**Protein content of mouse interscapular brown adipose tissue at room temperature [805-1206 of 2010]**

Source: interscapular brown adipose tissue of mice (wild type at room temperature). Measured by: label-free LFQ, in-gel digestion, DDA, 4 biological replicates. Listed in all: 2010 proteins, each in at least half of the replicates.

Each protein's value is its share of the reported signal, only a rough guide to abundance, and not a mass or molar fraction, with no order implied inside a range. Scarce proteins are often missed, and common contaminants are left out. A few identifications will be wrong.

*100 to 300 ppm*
Aacs (Acetoacetyl-CoA synthetase)
Actr2 (Actin-related protein 2)
Adk (Adenosine kinase)
Afg1l (AFG1-like ATPase)
Apeh (Acylamino-acid-releasing enzyme)
Apoh (Beta-2-glycoprotein 1)
Arhgap1 (Rho GTPase-activating protein 1)
Capn2 (Calpain-2 catalytic subunit)
Capns1 (Calpain small subunit 1)
Ccdc90b (Coiled-coil domain-containing protein 90B, mitochondrial)
Chpt1 (Cholinephosphotransferase 1)
Cluh (Clustered mitochondria protein homolog)
Cnpy2 (Protein canopy homolog 2)
Comt (Catechol O-methyltransferase)
Cox7a2l (Cytochrome c oxidase subunit 7A2-like, mitochondrial)
Cyp2e1 (Cytochrome P450 2E1)
Dad1 (Dolichyl-diphosphooligosaccharide--protein glycosyltransferase subunit DAD1)
Eef1d (Elongation factor 1-delta)
Elavl1 (ELAV-like protein 1)
Erlin2 (Erlin-2)
Ethe1 (Persulfide dioxygenase ETHE1, mitochondrial)
Gars1 (Glycine--tRNA ligase)
Gpx3 (Glutathione peroxidase 3)
Hagh (Hydroxyacylglutathione hydrolase, mitochondrial)
Hnrnpc (Heterogeneous nuclear ribonucleoproteins C1/C2)
Hnrnpm (Heterogeneous nuclear ribonucleoprotein M)
Hspa12b (Heat shock 70 kDa protein 12B)
Iqgap1 (Ras GTPase-activating-like protein IQGAP1)
Lman2 (Vesicular integral-membrane protein VIP36)
Lta4h (Leukotriene A-4 hydrolase)
Mgst3 (Glutathione S-transferase 3, mitochondrial)
Myl3 (Myosin light chain 3)
Nfu1 (NFU1 iron-sulfur cluster scaffold homolog, mitochondrial)
Ociad1 (OCIA domain-containing protein 1)
Oxnad1 (Oxidoreductase NAD-binding domain-containing protein 1)
Pgrmc2 (Membrane-associated progesterone receptor component 2)
Ppp2r5a (Serine/threonine-protein phosphatase 2A 56 kDa regulatory subunit alpha isoform)
Psma2 (Proteasome subunit alpha type-2)
Psmb2 (Proteasome subunit beta type-2)
Psmd2 (26S proteasome non-ATPase regulatory subunit 2)
Rnh1 (Ribonuclease inhibitor)
Rpl21 (Large ribosomal subunit protein eL21)
Rpl34 (Large ribosomal subunit protein eL34)
Rpl35a (Large ribosomal subunit protein eL33)
Rpl9 (Large ribosomal subunit protein uL6)
Rps17 (Small ribosomal subunit protein eS17)
Rps28 (Small ribosomal subunit protein eS28)
Rps5 (Small ribosomal subunit protein uS7)
Sars1 (Serine--tRNA ligase, cytoplasmic)
Sec61b (Protein transport protein Sec61 subunit beta)
Septin2 (Septin-2)
Serhl (Serine hydrolase-like protein)
Sfxn5 (Sideroflexin-5)
Slc1a5 (Neutral amino acid transporter B(0))
Slc27a1 (Long-chain fatty acid transport protein 1)
Slc2a4 (Solute carrier family 2, facilitated glucose transporter member 4)
Snx2 (Sorting nexin-2)
Sri (Sorcin)
Tgm2 (Protein-glutamine gamma-glutamyltransferase 2)
Timm9 (Mitochondrial import inner membrane translocase subunit Tim9)
Tmem11 (Transmembrane protein 11, mitochondrial)
Tsfm (Elongation factor Ts, mitochondrial)
Tuba8 (Tubulin alpha-8 chain)
Vat1 (Synaptic vesicle membrane protein VAT-1 homolog)
Xdh (Xanthine dehydrogenase/oxidase)
Ywhah (14-3-3 protein eta)

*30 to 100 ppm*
Abcd3 (ATP-binding cassette sub-family D member 3)
Abce1 (ATP-binding cassette sub-family E member 1)
Abhd11 (sn-1-specific diacylglycerol lipase ABHD11)
Abhd14b (Putative protein-lysine deacylase ABHD14B)
Acacb (Acetyl-CoA carboxylase 2)
Acad11 (Acyl-CoA dehydrogenase family member 11)
Actn3 (Alpha-actinin-3)
Actr1b (Beta-centractin)
Acy3 (N-acyl-aromatic-L-amino acid amidohydrolase (carboxylate-forming))
Acyp1 (Acylphosphatase-1)
Akr1b7 (Aldo-keto reductase family 1 member B7)
Alas1 (5-aminolevulinate synthase, non-specific, mitochondrial)
Aldh1a7 (Aldehyde dehydrogenase, cytosolic 1)
Aldh7a1 (Alpha-aminoadipic semialdehyde dehydrogenase)
Amacr (Alpha-methylacyl-CoA racemase)
Anxa3 (Annexin A3)
Anxa7 (Annexin A7)
Ap1g1 (AP-1 complex subunit gamma-1)
Ap2b1 (AP-2 complex subunit beta)
Aqp7 (Aquaporin-7)
Arl8b (ADP-ribosylation factor-like protein 8B)
Arpc1b (Actin-related protein 2/3 complex subunit 1B)
Arpc3 (Actin-related protein 2/3 complex subunit 3)
Arpc5 (Actin-related protein 2/3 complex subunit 5)
Aspa (Aspartoacylase)
Atic (Bifunctional purine biosynthesis protein ATIC)
Atl3 (Atlastin-3)
Atp1a1 (Sodium/potassium-transporting ATPase subunit alpha-1)
Atp1b1 (Sodium/potassium-transporting ATPase subunit beta-1)
Atp5pf (ATP synthase peripheral stalk subunit F6, mitochondrial)
Atp6v1g1 (V-type proton ATPase subunit G 1)
Bcam (Basal cell adhesion molecule)
Bcap31 (B-cell receptor-associated protein 31)
Bcs1l (Mitochondrial chaperone BCS1)
Bgn (Biglycan)
Btf3 (Transcription factor BTF3)
Btf3l4 (Transcription factor BTF3 homolog 4)
Bzw1 (eIF5-mimic protein 2)
Calu (Calumenin)
Cand1 (Cullin-associated NEDD8-dissociated protein 1)
Capza1 (F-actin-capping protein subunit alpha-1)
Cav2 (Caveolin-2)
Cbr3 (Carbonyl reductase [NADPH] 3)
Cd200 (OX-2 membrane glycoprotein)
Cdc37 (Hsp90 co-chaperone Cdc37)
Cfh (Complement factor H)
Cfi (Complement factor I)
Chchd4 (Mitochondrial intermembrane space import and assembly protein 40)
Cisd2 (CDGSH iron-sulfur domain-containing protein 2)
Cisd3 (CDGSH iron-sulfur domain-containing protein 3, mitochondrial)
Clic1 (Chloride intracellular channel protein 1)
Clic5 (Chloride intracellular channel protein 5)
Clpx (ATP-dependent clpX-like chaperone, mitochondrial)
Clu (Clusterin)
Coa3 (Cytochrome c oxidase assembly factor 3 homolog, mitochondrial)
Coa6 (Cytochrome c oxidase assembly factor 6 homolog)
Coa7 (Cytochrome c oxidase assembly factor 7)
Comtd1 (Catechol O-methyltransferase domain-containing protein 1)
Copb1 (Coatomer subunit beta)
Cops4 (COP9 signalosome complex subunit 4)
Coq4 (Ubiquinone biosynthesis protein COQ4 homolog, mitochondrial)
Coro1b (Coronin-1B)
Cp (Ceruloplasmin)
Cpne1 (Copine-1)
Cpped1 (Serine/threonine-protein phosphatase CPPED1)
Cpq (Carboxypeptidase Q)
Cspg4 (Chondroitin sulfate proteoglycan 4)
Cst3 (Cystatin-C)
Ctsf (Cathepsin F)
Ctsz (Cathepsin Z)
Cyb5r1 (NADH-cytochrome b5 reductase 1)
Czib (CXXC motif containing zinc binding protein)
Dag1 (Dystroglycan 1)
Dap3 (Small ribosomal subunit protein mS29)
Dctn2 (Dynactin subunit 2)
Ddx3x/D1Pas1 (ATP-dependent RNA helicase DDX3X)
Derl1 (Derlin-1)
Dglucy (D-glutamate cyclase, mitochondrial)
Dguok (Deoxyguanosine kinase, mitochondrial)
Dmac1 (Distal membrane-arm assembly complex protein 1)
Dnajc19 (Mitochondrial import inner membrane translocase subunit TIM14)
Dpep1 (Dipeptidase 1)
Dusp3 (Dual specificity protein phosphatase 3)
Echdc2 (Enoyl-CoA hydratase domain-containing protein 2, mitochondrial)
Ecsit (Evolutionarily conserved signaling intermediate in Toll pathway, mitochondrial)
Eif2s3x (Eukaryotic translation initiation factor 2 subunit 3, X-linked)
Eif3b (Eukaryotic translation initiation factor 3 subunit B)
Eif3f (Eukaryotic translation initiation factor 3 subunit F)
Eif3l (Eukaryotic translation initiation factor 3 subunit L)
Eif4e (Eukaryotic translation initiation factor 4E)
Eif4g1 (Eukaryotic translation initiation factor 4 gamma 1)
Eif4h (Eukaryotic translation initiation factor 4H)
Elob (Elongin-B)
Emc1 (ER membrane protein complex subunit 1)
Emc2 (ER membrane protein complex subunit 2)
Emc3 (ER membrane protein complex subunit 3)
Endog (Endonuclease G, mitochondrial)
Eno2 (Gamma-enolase)
Entpd2 (Ectonucleoside triphosphate diphosphohydrolase 2)
Ermp1 (Endoplasmic reticulum metallopeptidase 1)
Erp29 (Endoplasmic reticulum resident protein 29)
Esyt1 (Extended synaptotagmin-1)
F2 (Prothrombin)
Farsa (Phenylalanine--tRNA ligase alpha subunit)
Fdxr (NADPH:adrenodoxin oxidoreductase, mitochondrial)
Fech (Ferrochelatase, mitochondrial)
Fermt2 (Fermitin family homolog 2)
Fetub (Fetuin-B)
Flna (Filamin-A)
Fscn1 (Fascin)
Fundc2 (FUN14 domain-containing protein 2)
Fuom (Fucose mutarotase)
Get3 (ATPase GET3)
Gk (Glycerol kinase)
Gmfb (Glia maturation factor beta)
Gnao1 (Guanine nucleotide-binding protein G(o) subunit alpha)
Gnaq (Guanine nucleotide-binding protein G(q) subunit alpha)
Gpd1l (Glycerol-3-phosphate dehydrogenase 1-like protein)
Gsr (Glutathione reductase, mitochondrial)
Gstm5 (Glutathione S-transferase Mu 5)
Gstt2 (Glutathione S-transferase theta-2)
H2-K1 (H-2 class I histocompatibility antigen, K-B alpha chain)
Hars1 (Histidine--tRNA ligase, cytoplasmic)
Hccs (Holocytochrome c-type synthase)
Hint3 (Adenosine 5'-monophosphoramidase HINT3)
Hist1h2ap/Hist1h2ao/Hist1h2an/… (Histone H2A type 1-P)
Hmbs (Porphobilinogen deaminase)
Hmgb3 (High mobility group protein B3)
Hnrnpa0 (Heterogeneous nuclear ribonucleoprotein A0)
Hnrnpa1 (Heterogeneous nuclear ribonucleoprotein A1)
Hnrnpl (Heterogeneous nuclear ribonucleoprotein L)
Hp (Haptoglobin)
Hrg (Histidine-rich glycoprotein)
Hspbp1 (Hsp70-binding protein 1)
Hspg2 (Basement membrane-specific heparan sulfate proteoglycan core protein)
Iba57 (Iron-sulfur cluster assembly factor IBA57, mitochondrial)
Igkc (Immunoglobulin kappa constant)
Inmt (Indolethylamine N-methyltransferase)
Isca1 (Iron-sulfur cluster assembly 1 homolog, mitochondrial)
Isca2 (Iron-sulfur cluster assembly 2 homolog, mitochondrial)
Itga7 (Integrin alpha-7)
Itih2 (Inter-alpha-trypsin inhibitor heavy chain H2)
Itih4 (Inter alpha-trypsin inhibitor, heavy chain 4)
Itpa (Inosine triphosphate pyrophosphatase)
Kars1 (Lysine--tRNA ligase)
Kctd12 (BTB/POZ domain-containing protein KCTD12)
Kgd4 (Alpha-ketoglutarate dehydrogenase component 4)
Klhdc7a (Kelch domain-containing protein 7A)
Kpnb1 (Importin subunit beta-1)
Kyat1 (Kynurenine--oxoglutarate transaminase 1)
L2hgdh (L-2-hydroxyglutarate dehydrogenase, mitochondrial)
L3hypdh (Trans-L-3-hydroxyproline dehydratase)
Lactb2 (Endoribonuclease LACTB2)
Lamp2 (Lysosome-associated membrane glycoprotein 2)
Lcp1 (Plastin-2)
Ldb3 (LIM domain-binding protein 3)
Lman1 (Protein ERGIC-53)
Lnpep (Leucyl-cystinyl aminopeptidase)
Lpl (Lipoprotein lipase)
M6pr (Cation-dependent mannose-6-phosphate receptor)
Macroh2a1 (Core histone macro-H2A.1)
Maoa (Amine oxidase [flavin-containing] A)
Mapk3 (Mitogen-activated protein kinase 3)
Mat2a (S-adenosylmethionine synthase isoform type-2)
Mat2b (Methionine adenosyltransferase 2 subunit beta)
Mbp (Myelin basic protein)
Mcam (Cell surface glycoprotein MUC18)
Mcee (Methylmalonyl-CoA epimerase, mitochondrial)
Mmaa (Methylmalonic aciduria type A homolog, mitochondrial)
Mpdu1 (Mannose-P-dolichol utilization defect 1 protein)
Mpp1 (55 kDa erythrocyte membrane protein)
Mpst (3-mercaptopyruvate sulfurtransferase)
Mrpl11 (Large ribosomal subunit protein uL11m)
Mrpl15 (Large ribosomal subunit protein uL15m)
Mrpl22 (Large ribosomal subunit protein uL22m)
Mrpl37 (Large ribosomal subunit protein mL37)
Mrpl38 (Large ribosomal subunit protein mL38)
Mrpl39 (Large ribosomal subunit protein mL39)
Mrpl4 (Large ribosomal subunit protein uL4m)
Mrpl46 (Large ribosomal subunit protein mL46)
Mrpl49 (Large ribosomal subunit protein mL49)
Mrpl58 (Large ribosomal subunit protein mL62)
Mrps10 (Small ribosomal subunit protein uS10m)
Mrps16 (Small ribosomal subunit protein bS16m)
Mrps21 (Small ribosomal subunit protein bS21m)
Mrps22 (Small ribosomal subunit protein mS22)
Mrps23 (Small ribosomal subunit protein mS23)
Mrps26 (Small ribosomal subunit protein mS26)
Mrps27 (Small ribosomal subunit protein mS27)
Mrps31 (Small ribosomal subunit protein mS31)
Mrps34 (Small ribosomal subunit protein mS34)
Mrps35 (Small ribosomal subunit protein mS35)
Mrps9 (Small ribosomal subunit protein uS9m)
Mtap (S-methyl-5'-thioadenosine phosphorylase)
Mtch1 (Mitochondrial carrier homolog 1)
Mtfp1 (Mitochondrial fission process protein 1)
Mthfd1 (C-1-tetrahydrofolate synthase, cytoplasmic)
Mtres1 (Mitochondrial transcription rescue factor 1)
Mvp (Major vault protein)
Mydgf (Myeloid-derived growth factor)
Myl12b (Myosin regulatory light chain 12B)
Napa (Alpha-soluble NSF attachment protein)
Naprt (Nicotinate phosphoribosyltransferase)
Ndufaf1 (Complex I intermediate-associated protein 30, mitochondrial)
Ndufv3 (NADH dehydrogenase [ubiquinone] flavoprotein 3, mitochondrial)
Nit1 (Deaminated glutathione amidase)
Npepl1 (Probable aminopeptidase NPEPL1)
Npepps (Puromycin-sensitive aminopeptidase)
Nqo2 (Ribosyldihydronicotinamide dehydrogenase [quinone])
Nudt13 (NAD(P)H pyrophosphatase NUDT13, mitochondrial)
Nudt5 (ADP-sugar pyrophosphatase)
Ola1 (Obg-like ATPase 1)
Opa3 (Optic atrophy 3 protein homolog)
Ostf1 (Osteoclast-stimulating factor 1)
P01864 (Ig gamma-2A chain C region secreted form)
P03987 (Ig gamma-3 chain C region)
P06330 (Ig heavy chain V region AC38 205.12)
Pafah1b1 (Platelet-activating factor acetylhydrolase IB subunit beta)
Paics (Bifunctional phosphoribosylaminoimidazole carboxylase/phosphoribosylaminoimidazole succinocarboxamide synthetase)
Pam16 (Mitochondrial import inner membrane translocase subunit TIM16)
Pank1 (Pantothenate kinase 1)
Pdk1 ([Pyruvate dehydrogenase (acetyl-transferring)] kinase isozyme 1, mitochondrial)
Pecam1 (Platelet endothelial cell adhesion molecule)
Pgrmc1 (Membrane-associated progesterone receptor component 1)
Pitpna (Phosphatidylinositol transfer protein alpha isoform)
Plpbp (Pyridoxal phosphate homeostasis protein)
Pls3 (Plastin-3)
Pmpca (Mitochondrial-processing peptidase subunit alpha)
Pmpcb (Mitochondrial-processing peptidase subunit beta)
Poldip2 (Polymerase delta-interacting protein 2)
Pon1 (Serum paraoxonase/arylesterase 1)
Ppif (Peptidyl-prolyl cis-trans isomerase F, mitochondrial)
Ppm1a (Protein phosphatase 1A)
Ppp1r7 (Protein phosphatase 1 regulatory subunit 7)
Ppp2r2a (Serine/threonine-protein phosphatase 2A 55 kDa regulatory subunit B alpha isoform)
Prodh (Proline dehydrogenase 1, mitochondrial)
Prps1/Prps2 (Ribose-phosphate pyrophosphokinase 1)
Psma4 (Proteasome subunit alpha type-4)
Psmb4 (Proteasome subunit beta type-4)
Psmc1 (26S proteasome regulatory subunit 4)
Psmc2 (26S proteasome regulatory subunit 7)
Psmc3 (26S proteasome regulatory subunit 6A)
Psmc4 (26S proteasome regulatory subunit 6B)
Psmc6 (26S proteasome regulatory subunit 10B)
Psmd1 (26S proteasome non-ATPase regulatory subunit 1)
Psmd11 (26S proteasome non-ATPase regulatory subunit 11)
Psmd13 (26S proteasome non-ATPase regulatory subunit 13)
Psmd14 (26S proteasome non-ATPase regulatory subunit 14)
Psmd3 (26S proteasome non-ATPase regulatory subunit 3)
Psmd4 (26S proteasome non-ATPase regulatory subunit 4)
Psmd6 (26S proteasome non-ATPase regulatory subunit 6)
Psmd8 (26S proteasome non-ATPase regulatory subunit 8)
Ptbp1 (Polypyrimidine tract-binding protein 1)
Ptcd3 (Small ribosomal subunit protein mS39)
Ptpa (Serine/threonine-protein phosphatase 2A activator)
Purb (Transcriptional regulator protein Pur-beta)
Rab5a (Ras-related protein Rab-5A)
Rab5b (Ras-related protein Rab-5B)
Rac1/Rac2/Rac3 (Ras-related C3 botulinum toxin substrate 1)
Rala (Ras-related protein Ral-A)
Ranbp1 (Ran-specific GTPase-activating protein)
Rbbp4/Rbbp7 (Histone-binding protein RBBP4)
Rdx (Radixin)
Rida (2-iminobutanoate/2-iminopropanoate deaminase)
Rmnd1 (Required for meiotic nuclear division protein 1 homolog)
Rpl10/Rpl10l (Large ribosomal subunit protein uL16)
Rpl13a (Large ribosomal subunit protein uL13)
Rpl15 (Large ribosomal subunit protein eL15)
Rpl17 (Large ribosomal subunit protein uL22)
Rpl24 (Large ribosomal subunit protein eL24)
Rpl38 (Large ribosomal subunit protein eL38)
Rpl4 (Large ribosomal subunit protein uL4)
Rplp1 (Large ribosomal subunit protein P1)
Rps24 (Small ribosomal subunit protein eS24)
Rps6 (Small ribosomal subunit protein eS6)
Rras (Ras-related protein R-Ras)
Rrbp1 (Ribosome-binding protein 1)
Rtcb (RNA-splicing ligase RtcB homolog)
Rtn2 (Reticulon-2)
Rtn4ip1 (NAD(P)H oxidoreductase RTN4IP1, mitochondrial)
S100a6 (Protein S100-A6)
Scd1/Scd3/Scd2 (Acyl-CoA desaturase 1)
Sco1 (Protein SCO1 homolog, mitochondrial)
Sec22b (Vesicle-trafficking protein SEC22b)
Septin11 (Septin-11)
Septin9 (Septin-9)
Serpinb6 (Serpin B6)
Set (Protein SET)
Sfpq (Splicing factor, proline- and glutamine-rich)
Sgcd (Delta-sarcoglycan)
Sgta (Small glutamine-rich tetratricopeptide repeat-containing protein alpha)
Sh3bgrl (Adapter Sh3bgrl)
Sh3glb1 (Endophilin-B1)
Shmt1 (Serine hydroxymethyltransferase, cytosolic)
Skp1 (S-phase kinase-associated protein 1)
Slc36a2 (Proton-coupled amino acid transporter 2)
Snrpd1 (Small nuclear ribonucleoprotein Sm D1)
Srsf1 (Serine/arginine-rich splicing factor 1)
Srsf3 (Serine/arginine-rich splicing factor 3)
Stom (Stomatin)
Stoml2 (Stomatin-like protein 2, mitochondrial)
Strap (Serine-threonine kinase receptor-associated protein)
Sub1 (Activated RNA polymerase II transcriptional coactivator p15)
Syap1 (Synapse-associated protein 1)
Taco1 (Translational activator of cytochrome c oxidase 1)
Tagln2 (Transgelin-2)
Tardbp (TAR DNA-binding protein 43)
Timm21 (Mitochondrial import inner membrane translocase subunit Tim21)
Timm23 (Mitochondrial import inner membrane translocase subunit Tim23)
Timm8a1 (Mitochondrial import inner membrane translocase subunit Tim8 A)
Tmco1 (Calcium load-activated calcium channel)
Tmem126a (Transmembrane protein 126A)
Tmem126b (Complex I assembly factor TMEM126B, mitochondrial)
Tmem43 (Transmembrane protein 43)
Tmem65 (Transmembrane protein 65)
Tmod3 (Tropomodulin-3)
Tnnc1 (Troponin C, slow skeletal and cardiac muscles)
Tnni1 (Troponin I, slow skeletal muscle)
Tpd52l2 (Tumor protein D54)
Tpp1 (Tripeptidyl-peptidase 1)
Tppp3 (Tubulin polymerization-promoting protein family member 3)
Txn2 (Thioredoxin, mitochondrial)
Txndc17 (Thioredoxin domain-containing protein 17)
Txnl1 (Thioredoxin-like protein 1)
Txnrd1 (Thioredoxin reductase 1, cytoplasmic)
Ube2l3 (Ubiquitin-conjugating enzyme E2 L3)
Ube2m (NEDD8-conjugating enzyme Ubc12)
Uck1 (Uridine-cytidine kinase 1)
Uqcc2 (Ubiquinol-cytochrome c reductase complex assembly factor 2)
Usp14 (Ubiquitin carboxyl-terminal hydrolase 14)
Vars1 (Valine--tRNA ligase)
Vps26a (Vacuolar protein sorting-associated protein 26A)
Vtn (Vitronectin)
Vwa5a (von Willebrand factor A domain-containing protein 5A)
Wars1 (Tryptophan--tRNA ligase, cytoplasmic)
Ybx1 (Y-box-binding protein 1)